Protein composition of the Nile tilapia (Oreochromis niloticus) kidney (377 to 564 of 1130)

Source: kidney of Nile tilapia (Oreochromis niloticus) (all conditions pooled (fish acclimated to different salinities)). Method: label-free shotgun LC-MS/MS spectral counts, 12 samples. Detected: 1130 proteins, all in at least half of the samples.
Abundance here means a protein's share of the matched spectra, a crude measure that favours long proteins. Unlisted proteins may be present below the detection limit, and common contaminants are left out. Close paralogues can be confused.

| Rank | Gene name | Accession | Name | Abundance (%) | Detected in |
| --- | --- | --- | --- | --- | --- |
| 377 | mpx | I3J6I8 | Myeloid-specific peroxidase | 0.063 | 9/12 |
| 378 | NDUFS3 | I3JIT2 | NADH:ubiquinone oxidoreductase core subunit S3 | 0.063 | 12/12 |
| 379 | LOC100699741 | I3K0Z8 | UBIQUITIN_CONJUGAT_2 domain-containing protein | 0.063 | 12/12 |
| 380 | glrx | I3KX36 | Glutaredoxin domain-containing protein | 0.063 | 12/12 |
| 381 | COII | D2KP27 | Cytochrome c oxidase subunit 2 | 0.062 | 12/12 |
| 382 | LOC100696071 | I3KTF3 | IF rod domain-containing protein | 0.062 | 12/12 |
| 383 | coasy | I3KH41 | Bifunctional coenzyme A synthase | 0.061 | 12/12 |
| 384 | bpnt1 | I3JES1 | Uncharacterized protein | 0.061 | 12/12 |
| 385 | ANXA11 | I3KGT8 | Annexin | 0.061 | 12/12 |
| 386 | LOC106098523 | I3KVL0 | Histone H3 | 0.061 | 12/12 |
| 387 | rpl10 | I3KN95 | Ribosomal_L16 domain-containing protein | 0.061 | 12/12 |
| 388 | vill | I3JEN1 | HP domain-containing protein | 0.061 | 11/12 |
| 389 | LOC100707214 | I3KRC8 | Junction plakoglobin a | 0.06 | 12/12 |
| 390 | rpl6 | I3KAE2 | Ribosomal_L6e_N domain-containing protein | 0.06 | 12/12 |
| 391 | bckdhb | I3ITY5 | Transket_pyr domain-containing protein | 0.059 | 12/12 |
| 392 | I3KZG4 | I3KZG4 | H1 histone family, member 0 | 0.059 | 12/12 |
| 393 | RAN | I3JC70 | GTP-binding nuclear protein Ran | 0.059 | 12/12 |
| 394 | SDSL | I3JNF0 | Serine dehydratase-like | 0.059 | 12/12 |
| 395 | Q9DE03 | Q9DE03 | Decorin | 0.059 | 12/12 |
| 396 | LOC100703134 | I3K637 | Cadherin domain-containing protein | 0.059 | 12/12 |
| 397 | pgam1 | I3KME8 | Phosphoglycerate mutase | 0.059 | 12/12 |
| 398 | si:ch211-201h21.5 | I3KT94 | Si:ch211-201h21.5 | 0.059 | 12/12 |
| 399 | LOC100710477 | I3KRN4 | Ras homolog gene family, member Ab | 0.058 | 12/12 |
| 400 | RPL7A | I3JZB0 | Ribosomal_L7Ae domain-containing protein | 0.058 | 12/12 |
| 401 | gldc | I3KJS2 | Glycine cleavage system P protein | 0.058 | 11/12 |
| 402 | amdhd1 | I3KMY6 | Amidohydro-rel domain-containing protein | 0.058 | 12/12 |
| 403 | CMBL | I3KAA3 | Carboxymethylenebutenolidase homolog (Pseudomonas) | 0.058 | 12/12 |
| 404 | ACAD8 | I3JYS3 | Acyl-CoA dehydrogenase family, member 8 | 0.058 | 12/12 |
| 405 | PHB2 | I3K8X5 | PHB domain-containing protein | 0.057 | 12/12 |
| 406 | TST | I3JPE4 | Sulfurtransferase | 0.057 | 12/12 |
| 407 | tufm | I3KTG0 | Elongation factor Tu | 0.057 | 12/12 |
| 408 | I3JZB3 | I3JZB3 |  | 0.057 | 12/12 |
| 409 | PNP | I3K5R4 | Purine nucleoside phosphorylase | 0.056 | 12/12 |
| 410 | LOC100695259 | I3JWE5 | Calponin | 0.056 | 12/12 |
| 411 | decr1 | I3IYT4 | 2,4-dienoyl-CoA reductase [(3E)-enoyl-CoA-producing], mitochondrial | 0.056 | 12/12 |
| 412 | zgc:64106 | I3KX48 | Zgc:64106 | 0.056 | 12/12 |
| 413 | ENO1 | I3J2D3 | Enolase 1a, (alpha) | 0.055 | 12/12 |
| 414 | LOC100690101 | I3J3H7 | Putative antifreeze type 4 protein | 0.055 | 12/12 |
| 415 | LOC100698506 | I3KM17 | Uncharacterized protein | 0.055 | 12/12 |
| 416 | LOC100691795 | I3IWP5 | Uncharacterized protein | 0.055 | 12/12 |
| 417 | LOC100699882 | I3JWM4 | Macrophage-capping protein | 0.055 | 12/12 |
| 418 | RACK1 | I3K5D4 | Small ribosomal subunit protein RACK1 | 0.055 | 12/12 |
| 419 | LOC100693061 | I3KFN2 | Beta_elim_lyase domain-containing protein | 0.055 | 11/12 |
| 420 | LOC100697434 | I3KH79 | ATP synthase subunit d, mitochondrial | 0.055 | 12/12 |
| 421 | taldo1 | I3JEL2 | Transaldolase | 0.055 | 12/12 |
| 422 | CTSB | I3KKC0 | Cathepsin B | 0.054 | 12/12 |
| 423 | FUBP1 | I3KPU5 | Far upstream element (FUSE) binding protein 1 | 0.054 | 12/12 |
| 424 | crym | I3KV37 | Crystallin, mu | 0.054 | 12/12 |
| 425 | LOC100707601 | I3KDB1 | Retinol dehydrogenase 11 | 0.054 | 12/12 |
| 426 | ctnna1 | I3KMH7 | Uncharacterized protein | 0.054 | 12/12 |
| 427 | LOC100706419 | I3KEV0 | Creatine kinase U-type, mitochondrial | 0.054 | 12/12 |
| 428 | LOC100695024 | I3K985 | Cystatin domain-containing protein | 0.054 | 10/12 |
| 429 | TPP1 | I3KW36 | Tripeptidyl peptidase I | 0.053 | 12/12 |
| 430 | rpl8 | I3JIF9 | Ribosomal_L2_C domain-containing protein | 0.053 | 12/12 |
| 431 | rps14 | I3KMZ3 | Uncharacterized protein | 0.053 | 12/12 |
| 432 | RPL12 | I3J5X5 | Ribosomal protein L12 | 0.053 | 12/12 |
| 433 | rbp4 | I3KHT1 | Lipocln_cytosolic_FA-bd_dom domain-containing protein | 0.052 | 11/12 |
| 434 | L2HGDH | I3IVG9 | L-2-hydroxyglutarate dehydrogenase | 0.052 | 12/12 |
| 435 | nap1l1 | I3K217 | Uncharacterized protein | 0.052 | 12/12 |
| 436 | rps4x | I3K1C5 | 40S ribosomal protein S4 | 0.051 | 12/12 |
| 437 | zgc:110366 | I3JUI9 | Zgc:110366 | 0.051 | 12/12 |
| 438 | LOC100703561 | I3K8I7 | Gamma-glutamyltransferase 1b | 0.051 | 12/12 |
| 439 | prelp | I3KT26 | LRRNT domain-containing protein | 0.051 | 11/12 |
| 440 | pgd | I3J231 | 6-phosphogluconate dehydrogenase, decarboxylating | 0.051 | 12/12 |
| 441 | ndufs6 | I3JLL6 | NADH dehydrogenase [ubiquinone] iron-sulfur protein 6, mitochondrial | 0.051 | 12/12 |
| 442 | glud1 | I3JJ04 | ELFV_dehydrog domain-containing protein | 0.051 | 12/12 |
| 443 | I3J8T0 | I3J8T0 | Tubulin alpha chain | 0.051 | 12/12 |
| 444 | acadvl | I3JB46 | Very long-chain specific acyl-CoA dehydrogenase, mitochondrial | 0.051 | 11/12 |
| 445 | LOC100703768 | I3JTA4 | Aminotran_1_2 domain-containing protein | 0.05 | 12/12 |
| 446 | LOC100691737 | I3K5J1 | C-type lectin domain-containing protein | 0.05 | 12/12 |
| 447 | sord | I3JG36 | PKS_ER domain-containing protein | 0.05 | 12/12 |
| 448 | ARHGDIA | I3KTL4 | Uncharacterized protein | 0.05 | 12/12 |
| 449 | NDUFV1 | I3KUS2 | NADH dehydrogenase [ubiquinone] flavoprotein 1, mitochondrial | 0.05 | 12/12 |
| 450 | IDH1 | I3KHL8 | Isocitrate dehydrogenase | 0.05 | 12/12 |
| 451 | sucla2 | I3KGY2 | Succinate--CoA ligase | 0.05 | 12/12 |
| 452 | DDX39A | I3JMY5 | Uncharacterized protein | 0.049 | 12/12 |
| 453 | rps12 | O13019 | Small ribosomal subunit protein eS12 | 0.049 | 12/12 |
| 454 | rpl9 | I3JR13 | Uncharacterized protein | 0.049 | 12/12 |
| 455 | LOC100712102 | I3JXF1 | Serpin peptidase inhibitor, clade A (alpha-1 antiproteinase, antitrypsin), member 7 | 0.048 | 12/12 |
| 456 | ndufa9 | I3JVR2 | NmrA domain-containing protein | 0.048 | 12/12 |
| 457 | rps6 | I3KAY7 | 40S ribosomal protein S6 | 0.048 | 12/12 |
| 458 | eci1 | I3JH98 | Uncharacterized protein | 0.048 | 12/12 |
| 459 | LOC100711099 | I3JTM5 | Large ribosomal subunit protein uL3 | 0.048 | 12/12 |
| 460 | SUOX | I3KSS0 | Sulfite oxidase | 0.048 | 12/12 |
| 461 | AKT1 | I3K2F5 | Non-specific serine/threonine protein kinase | 0.048 | 12/12 |
| 462 | ADPRH | I3JZZ8 | ADP-ribosylarginine hydrolase | 0.047 | 12/12 |
| 463 | LOC109202818 | I3J817 | Acyl-coenzyme A thioesterase 4 | 0.047 | 12/12 |
| 464 | LOC100692150 | I3J120 | Medium-chain acyl-CoA ligase ACSF2, mitochondrial | 0.047 | 11/12 |
| 465 | LOC100689836 | I3J3G0 | 14_3_3 domain-containing protein | 0.047 | 12/12 |
| 466 | LOC100703678 | I3KK39 | Glycerol-3-phosphate dehydrogenase | 0.047 | 12/12 |
| 467 | RPLP2 | I3KBJ9 | Ribosomal protein, large P2 | 0.047 | 12/12 |
| 468 | A0A067ZV89 | A0A067ZV89 | Cold-inducible RNA binding protein | 0.047 | 12/12 |
| 469 | rps5 | I3KUF2 | Ribosomal_S7 domain-containing protein | 0.046 | 12/12 |
| 470 | rplp0 | I3KTM3 | 60S acidic ribosomal protein P0 | 0.046 | 12/12 |
| 471 | LOC100706244 | I3IZE3 | Laminin subunit beta-2 | 0.046 | 12/12 |
| 472 | epcam | I3J4J3 | Thyroglobulin type-1 domain-containing protein | 0.046 | 12/12 |
| 473 | I3J521 | I3J521 | Uncharacterized protein | 0.046 | 12/12 |
| 474 | immt | I3KLN2 | MICOS complex subunit MIC60 | 0.046 | 12/12 |
| 475 | LOC100692540 | I3K4V5 | PX domain-containing protein | 0.045 | 12/12 |
| 476 | SLC25A21 | I3IXA8 | Solute carrier family 25 (mitochondrial oxoadipate carrier), member 21 | 0.045 | 12/12 |
| 477 | GSTR2 | G7Z098 | Rho-class glutathione S-transferase | 0.045 | 12/12 |
| 478 | hmgcl | I3JN26 | Pyruvate carboxyltransferase domain-containing protein | 0.045 | 12/12 |
| 479 | LOC100705815 | I3JNT9 | Kininogen-1 | 0.045 | 11/12 |
| 480 | ATP5F1C | I3KN96 | ATP synthase subunit gamma | 0.045 | 12/12 |
| 481 | LOC100694607 | I3J9L6 | Cytochrome c domain-containing protein | 0.044 | 12/12 |
| 482 | LCP1 | I3KGW3 | Lymphocyte cytosolic protein 1 (L-plastin) | 0.044 | 11/12 |
| 483 | micos13 | I3JB90 | MICOS complex subunit MIC13 | 0.044 | 12/12 |
| 484 | I3JLJ6 | I3JLJ6 | PHB domain-containing protein | 0.044 | 12/12 |
| 485 | LOC100705553 | I3J7K7 | Cytochrome P450, family 2, subfamily Y, polypeptide 3 | 0.044 | 12/12 |
| 486 | dglucy | I3K0U3 | DUF4392 domain-containing protein | 0.044 | 11/12 |
| 487 | rps15a | I3KRK7 | Uncharacterized protein | 0.044 | 12/12 |
| 488 | SEPTIN7 | I3JH53 | Septin 7b | 0.044 | 12/12 |
| 489 | I3KCY7 | I3KCY7 | Fumarylacetoacetase | 0.044 | 12/12 |
| 490 | cotl1 | I3JX83 | ADF-H domain-containing protein | 0.044 | 12/12 |
| 491 | ACADS | I3JZP9 | Acyl-CoA dehydrogenase short chain | 0.044 | 12/12 |
| 492 | mccc2 | I3KJX9 | Methylcrotonoyl-CoA carboxylase beta chain, mitochondrial | 0.044 | 12/12 |
| 493 | ECHDC3 | I3KNF6 | Enoyl-CoA hydratase domain containing 3 | 0.044 | 12/12 |
| 494 | lap3 | I3JV15 | CYTOSOL_AP domain-containing protein | 0.044 | 11/12 |
| 495 | psmc3 | I3KK69 | AAA domain-containing protein | 0.044 | 12/12 |
| 496 | mtpn | I3IU14 | ANK_REP_REGION domain-containing protein | 0.043 | 12/12 |
| 497 | LOC100704650 | I3IZK8 | Uncharacterized protein | 0.043 | 12/12 |
| 498 | lasp1 | I3IWX1 | LIM and SH3 domain protein 1 | 0.043 | 11/12 |
| 499 | H2AFZ | I3IW01 | Histone H2A | 0.043 | 12/12 |
| 500 | capg | I3KRY6 | Macrophage-capping protein | 0.042 | 12/12 |
| 501 | clic4 | I3JN89 | Chloride intracellular channel protein | 0.042 | 12/12 |
| 502 | hoga1 | I3IUP4 | Uncharacterized protein | 0.042 | 12/12 |
| 503 | COL6A6 | I3J105 | Collagen type VI alpha 6 chain | 0.042 | 8/12 |
| 504 | LOC100707584 | I3JRN8 | Peptidylprolyl isomerase | 0.042 | 12/12 |
| 505 | LOC100704215 | I3KPH5 | Grancalcin | 0.042 | 12/12 |
| 506 | I3JX98 | I3JX98 | UDP-glucuronosyltransferase | 0.042 | 11/12 |
| 507 | LOC100696265 | I3KU64 | Actinin, alpha 1 | 0.042 | 12/12 |
| 508 | LOC100712464 | I3JG73 | Peptidase S1 domain-containing protein | 0.042 | 12/12 |
| 509 | HSPG2 | I3KII9 | Heparan sulfate proteoglycan 2 | 0.042 | 12/12 |
| 510 | LOC100700247 | I3JW07 | Solute carrier family 25 member 12 | 0.042 | 12/12 |
| 511 | sub1 | I3K8U8 | PC4 domain-containing protein | 0.041 | 12/12 |
| 512 | V5L1S3 | V5L1S3 | Beta-2-microglobulin | 0.041 | 10/12 |
| 513 | aimp1 | I3KLT7 | tRNA-binding domain-containing protein | 0.041 | 12/12 |
| 514 | rps19 | I3KGW5 | Ribosomal protein S19 | 0.041 | 12/12 |
| 515 | I3KAS7 | I3KAS7 | Inter-alpha-trypsin inhibitor heavy chain 3 | 0.04 | 9/12 |
| 516 | CAPZA2 | I3J7S5 | F-actin-capping protein subunit alpha | 0.04 | 12/12 |
| 517 | LOC100702671 | I3KFB7 | Plasminogen | 0.04 | 11/12 |
| 518 | psma5 | I3KT68 | Proteasome subunit alpha type | 0.04 | 12/12 |
| 519 | gpd1 | I3JIG9 | Glycerol-3-phosphate dehydrogenase | 0.04 | 12/12 |
| 520 | gstz1 | I3KWB3 | Maleylacetoacetate isomerase | 0.04 | 12/12 |
| 521 | LOC100694867 | I3K2D9 | Tubulin alpha chain | 0.04 | 12/12 |
| 522 | HIBCH | I3JJI7 | 3-hydroxyisobutyryl-CoA hydrolase, mitochondrial | 0.04 | 12/12 |
| 523 | slc25a3 | I3IZV2 | Solute carrier family 25 member 3 | 0.04 | 9/12 |
| 524 | hprt1 | I3KM25 | Hypoxanthine phosphoribosyltransferase | 0.04 | 12/12 |
| 525 | RPS20 | I3KNE6 | Ribosomal_S10 domain-containing protein | 0.04 | 12/12 |
| 526 | psme1 | I3JMY4 | Proteasome activator complex subunit 1 | 0.04 | 12/12 |
| 527 | MVP | I3JSC0 | Major vault protein | 0.04 | 12/12 |
| 528 | scrn2 | I3J5E6 | Uncharacterized protein | 0.039 | 10/12 |
| 529 | THNSL2 | I3K3Y4 | Threonine synthase-like 2 | 0.039 | 12/12 |
| 530 | nars | I3K4D9 | AA_TRNA_LIGASE_II domain-containing protein | 0.039 | 12/12 |
| 531 | PDIA4 | I3KAI2 | Protein disulfide-isomerase A4 | 0.039 | 12/12 |
| 532 | oplah | I3KAG2 | Uncharacterized protein | 0.039 | 11/12 |
| 533 | LOC100691393 | I3JIH5 | Polyadenylate-binding protein | 0.039 | 12/12 |
| 534 | IPS-1 | A0A2H4N790 | IPS-1 protein | 0.039 | 12/12 |
| 535 | npepps | I3IU34 | Aminopeptidase | 0.039 | 12/12 |
| 536 | adssl | I3J047 | Adenylosuccinate synthetase | 0.039 | 12/12 |
| 537 | LOC100695799 | I3KNE1 | SERPIN domain-containing protein | 0.039 | 11/12 |
| 538 | ATP5F1A | I3JKV4 | ATP synthase subunit alpha | 0.039 | 12/12 |
| 539 | I3KHR2 | I3KHR2 | Drebrin 1 | 0.039 | 12/12 |
| 540 | ndufa10 | I3JVH3 | NADH dehydrogenase [ubiquinone] 1 alpha subcomplex subunit 10, mitochondrial | 0.039 | 12/12 |
| 541 | ahcyl2 | I3KIY4 | AdoHcyase_NAD domain-containing protein | 0.038 | 12/12 |
| 542 | rps3a | I3JUT9 | 40S ribosomal protein S3a | 0.038 | 12/12 |
| 543 | rpl10a | I3K1E0 | Ribosomal protein | 0.038 | 12/12 |
| 544 | naga | I3IVX7 | Alpha-galactosidase | 0.038 | 12/12 |
| 545 | s100a14 | I3JVW3 | S_100 domain-containing protein | 0.038 | 12/12 |
| 546 | EEF1G | I3JCD1 | Eukaryotic translation elongation factor 1 gamma | 0.038 | 12/12 |
| 547 | tomm70 | I3JK64 | TPR_REGION domain-containing protein | 0.037 | 11/12 |
| 548 | I3JJW1 | I3JJW1 | Caveolae associated protein 1b | 0.037 | 12/12 |
| 549 | mmut | I3IXF3 | B12-binding domain-containing protein | 0.037 | 12/12 |
| 550 | LOC100693415 | I3JTD0 | PfkB domain-containing protein | 0.037 | 10/12 |
| 551 | glod5 | I3KN42 | VOC domain-containing protein | 0.037 | 11/12 |
| 552 | LOC100703646 | I3K6A0 | Heterogeneous nuclear ribonucleoprotein A/B | 0.037 | 12/12 |
| 553 | LOC100703896 | I3J882 | WD_REPEATS_REGION domain-containing protein | 0.037 | 12/12 |
| 554 | KARS1 | I3JF32 | Lysine--tRNA ligase | 0.037 | 12/12 |
| 555 | LOC100700216 | I3KQB1 | inorganic diphosphatase | 0.037 | 11/12 |
| 556 | c1qbp | I3KLP4 | Complement component 1 Q subcomponent-binding protein, mitochondrial | 0.037 | 12/12 |
| 557 | LOC100689803 | I3JVK5 | Glyoxylate reductase/hydroxypyruvate reductase | 0.037 | 11/12 |
| 558 | CTNND1 | I3J650 | Catenin (cadherin-associated protein), delta 1 | 0.036 | 12/12 |
| 559 | SPTBN2 | I3JCS5 | Spectrin beta chain | 0.036 | 11/12 |
| 560 | LOC100698152 | I3JCK9 | Cytochrome P450 2K1 | 0.036 | 12/12 |
| 561 | tbcb | I3J6Y6 | CAP-Gly domain-containing protein | 0.036 | 11/12 |
| 562 | zgc:85777 | I3JXJ1 | Zgc:85777 | 0.036 | 12/12 |
| 563 | SND1 | I3K004 | Staphylococcal nuclease domain-containing protein | 0.036 | 12/12 |
| 564 | LOC100699966 | I3K6L0 | NAD(P) transhydrogenase, mitochondrial | 0.036 | 11/12 |